## peptide-methionine (S)-S-oxide reductase (NCU10029) in Neurospora crassa [Q7S0E9]

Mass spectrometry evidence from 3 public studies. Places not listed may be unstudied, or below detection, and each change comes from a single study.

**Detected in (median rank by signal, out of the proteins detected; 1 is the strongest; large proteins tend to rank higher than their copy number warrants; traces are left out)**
cultured cells	rank 920 of 3200 (2 studies, 770 to 1100)
conidia	rank 1600 of 3600 (1 study)
mycelium	rank 1700 of 3600 (1 study)